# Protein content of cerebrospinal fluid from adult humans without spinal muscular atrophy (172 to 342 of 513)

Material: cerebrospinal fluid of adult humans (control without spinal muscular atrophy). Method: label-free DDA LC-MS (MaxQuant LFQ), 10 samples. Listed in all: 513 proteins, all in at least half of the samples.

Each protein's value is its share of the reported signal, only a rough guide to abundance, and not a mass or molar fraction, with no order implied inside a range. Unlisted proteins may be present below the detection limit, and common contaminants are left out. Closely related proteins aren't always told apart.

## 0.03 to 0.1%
- ATP6AP1 (V-type proton ATPase subunit S1)
- CADM3 (Cell adhesion molecule 3)
- CADM4 (Cell adhesion molecule 4)
- LMAN2 (Vesicular integral-membrane protein VIP36)
- MMP2 (72 kDa type IV collagenase)
- OMG (Oligodendrocyte-myelin glycoprotein)
- PGLYRP2 (N-acetylmuramoyl-L-alanine amidase)
- PON1 (Serum paraoxonase/arylesterase 1)
- SERPINA7 (Thyroxine-binding globulin)
- TGFBI (Transforming growth factor-beta-induced protein ig-h3)

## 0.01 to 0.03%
- ADAM22 (Disintegrin and metalloproteinase domain-containing protein 22)
- AGRN (Agrin)
- ALCAM (CD166 antigen)
- ALDOA (Fructose-bisphosphate aldolase A)
- ALDOC (Fructose-bisphosphate aldolase C)
- APOC1 (Apolipoprotein C-I)
- APOC3 (Apolipoprotein C-III)
- ATRN (Attractin)
- BPNT2 (Golgi-resident adenosine 3',5'-bisphosphate 3'-phosphatase)
- C16orf89 (UPF0764 protein C16orf89)
- C1QB (Complement C1q subcomponent subunit B)
- C1QC (Complement C1q subcomponent subunit C)
- C6 (Complement component C6)
- C8A (Complement component C8 alpha chain)
- C8B (Complement component C8 beta chain)
- C8G (Complement component C8 gamma chain)
- CADM1 (Cell adhesion molecule 1)
- CD59 (CD59 glycoprotein)
- CD99L2 (CD99 antigen-like protein 2)
- CDH13 (Cadherin-13)
- CFD (Complement factor D)
- CFHR1 (Complement factor H-related protein 1)
- CNTFR (Ciliary neurotrophic factor receptor subunit alpha)
- CNTNAP4 (Contactin-associated protein-like 4)
- COL1A1 (Collagen alpha-1(I) chain)
- COL1A2 (Collagen alpha-2(I) chain)
- COL6A3 (Collagen alpha-3(VI) chain)
- CPB2 (Carboxypeptidase B2)
- CPQ (Carboxypeptidase Q)
- CSF1R (Macrophage colony-stimulating factor 1 receptor)
- CTBS (Di-N-acetylchitobiase)
- CUTA (Protein CutA)
- ECM2 (Extracellular matrix protein 2)
- ENDOD1 (Endonuclease domain-containing 1 protein)
- ENO1 (Alpha-enolase)
- EPHA4 (Ephrin type-A receptor 4)
- EXTL2 (Exostosin-like 2)
- FGFR1 (Fibroblast growth factor receptor 1)
- FSTL4 (Follistatin-related protein 4)
- GGH (Gamma-glutamyl hydrolase)
- GOLIM4 (Golgi integral membrane protein 4)
- GOLM1 (Golgi membrane protein 1)
- GPR37L1 (G-protein coupled receptor 37-like 1)
- GPX3 (Glutathione peroxidase 3)
- HEXB (Beta-hexosaminidase subunit beta)
- HSP90B1 (Endoplasmin)
- HSPA5 (Endoplasmic reticulum chaperone BiP)
- IGF2 (Insulin-like growth factor 2)
- IGFALS (Insulin-like growth factor-binding protein complex acid labile subunit)
- IGHM (Immunoglobulin heavy constant mu)
- IGHV3-15 (Immunoglobulin heavy variable 3-15)
- IGHV4-34/IGHV4-30-4/IGHV4-61/… (Immunoglobulin heavy variable 4-34)
- IGHV5-51 (Immunoglobulin heavy variable 5-51)
- IGHV6-1 (Immunoglobulin heavy variable 6-1)
- IGLV3-1 (Immunoglobulin lambda variable 3-1)
- IGLV3-19 (Immunoglobulin lambda variable 3-19)
- IGLV3-27/IGLV3-25 (Immunoglobulin lambda variable 3-27)
- IGSF8 (Immunoglobulin superfamily member 8)
- IL6ST (Interleukin-6 receptor subunit beta)
- ISLR (Immunoglobulin superfamily containing leucine-rich repeat protein)
- KIF5C/KIF5B/KIF5A (Kinesin heavy chain isoform 5C)
- KLKB1 (Plasma kallikrein)
- L1CAM (Neural cell adhesion molecule L1)
- LAMP2 (Lysosome-associated membrane glycoprotein 2)
- LCAT (Phosphatidylcholine-sterol acyltransferase)
- LRP1 (Prolow-density lipoprotein receptor-related protein 1)
- LRRC4B (Leucine-rich repeat-containing protein 4B)
- MAN1A1 (Mannosyl-oligosaccharide 1,2-alpha-mannosidase IA)
- MAN2A2 (Alpha-mannosidase 2x)
- MCAM (Cell surface glycoprotein MUC18)
- MDH1 (Malate dehydrogenase, cytoplasmic)
- MFAP4 (Microfibril-associated glycoprotein 4)
- NBL1 (Neuroblastoma suppressor of tumorigenicity 1)
- NID1 (Nidogen-1)
- NPTX2 (Neuronal pentraxin-2)
- NUCB1 (Nucleobindin-1)
- P0DOX2 (Immunoglobulin alpha-2 heavy chain)
- PEBP4 (Phosphatidylethanolamine-binding protein 4)
- PENK (Proenkephalin-A)
- PI16 (Peptidase inhibitor 16)
- PLXDC2 (Plexin domain-containing protein 2)
- PLXNB2 (Plexin-B2)
- POMGNT1 (Protein O-linked-mannose beta-1,2-N-acetylglucosaminyltransferase 1)
- PTPRD (Receptor-type tyrosine-protein phosphatase delta)
- PTPRG (Receptor-type tyrosine-protein phosphatase gamma)
- PTPRS (Receptor-type tyrosine-protein phosphatase S)
- QSOX1 (Sulfhydryl oxidase 1)
- RTN4R (Reticulon-4 receptor)
- SAA4 (Serum amyloid A-4 protein)
- SELENBP1 (Methanethiol oxidase)
- SERPINA5 (Plasma serine protease inhibitor)
- SEZ6 (Seizure protein 6 homolog)
- SEZ6L2 (Seizure 6-like protein 2)
- SIAE (Sialate O-acetylesterase)
- SPON1 (Spondin-1)
- TCN2 (Transcobalamin-2)
- TIMP1 (Metalloproteinase inhibitor 1)
- TMEM132A (Transmembrane protein 132A)
- TNXB (Tenascin-X)
- TPI1 (Triosephosphate isomerase)
- TPP1 (Tripeptidyl-peptidase 1)
- UBA52/RPS27A/UBB/… (Ubiquitin-ribosomal protein eL40 fusion protein)
- VCAN (Versican core protein)
- WFIKKN2 (WAP, Kazal, immunoglobulin, Kunitz and NTR domain-containing protein 2)

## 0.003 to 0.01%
- APCS (Serum amyloid P-component)
- APOM (Apolipoprotein M)
- ART3 (Ecto-ADP-ribosyltransferase 3)
- ASAH1 (Acid ceramidase)
- AXL (Tyrosine-protein kinase receptor UFO)
- C1RL (Complement C1r subcomponent-like protein)
- CD163 (Scavenger receptor cysteine-rich type 1 protein M130)
- CGREF1 (Cell growth regulator with EF hand domain protein 1)
- CNTNAP2 (Contactin-associated protein-like 2)
- CRP (C-reactive protein)
- CTSH (Pro-cathepsin H)
- CTSZ (Cathepsin Z)
- ENO2 (Gamma-enolase)
- F10 (Coagulation factor X)
- FBLN5 (Fibulin-5)
- FMOD (Fibromodulin)
- FSTL1 (Follistatin-related protein 1)
- FTL (Ferritin light chain)
- FUCA2 (Plasma alpha-L-fucosidase)
- GDA (Guanine deaminase)
- GNPTG (N-acetylglucosamine-1-phosphotransferase subunit gamma)
- GRIA4 (Glutamate receptor 4)
- HABP2 (Factor VII-activating protease)
- HYOU1 (Hypoxia up-regulated protein 1)
- IGHV3-49 (Immunoglobulin heavy variable 3-49)
- IGLC7 (Immunoglobulin lambda constant 7)
- IGLV3-9 (Immunoglobulin lambda variable 3-9)
- LAMB1 (Laminin subunit beta-1)
- LY6H (Lymphocyte antigen 6H)
- LYVE1 (Lymphatic vessel endothelial hyaluronic acid receptor 1)
- NID2 (Nidogen-2)
- OMD (Osteomodulin)
- PIK3IP1 (Phosphoinositide-3-kinase-interacting protein 1)
- PLD3 (5'-3' exonuclease PLD3)
- PPIB (Peptidyl-prolyl cis-trans isomerase B)
- PRCP (Lysosomal Pro-X carboxypeptidase)
- PRELP (Prolargin)
- PRKCSH (Glucosidase 2 subunit beta)
- PTPRN (Receptor-type tyrosine-protein phosphatase-like N)
- QDPR (Dihydropteridine reductase)
- QPCT (Glutaminyl-peptide cyclotransferase)
- RARRES2 (Retinoic acid receptor responder protein 2)
- RNASE4 (Ribonuclease 4)
- RNASET2 (Ribonuclease T2)
- ROBO1 (Roundabout homolog 1)
- RTN4RL2 (Reticulon-4 receptor-like 2)
- SELENOP (Selenoprotein P)
- SLITRK1 (SLIT and NTRK-like protein 1)
- SPOCK1 (Testican-1)
- SPOCK2 (Testican-2)
- SUSD5 (Sushi domain-containing protein 5)
- TGOLN2 (Trans-Golgi network integral membrane protein 2)
- TNR (Tenascin-R)
- VASN (Vasorin)
- VCAM1 (Vascular cell adhesion protein 1)
- VSTM2A (V-set and transmembrane domain-containing protein 2A)
- VSTM2B (V-set and transmembrane domain-containing protein 2B)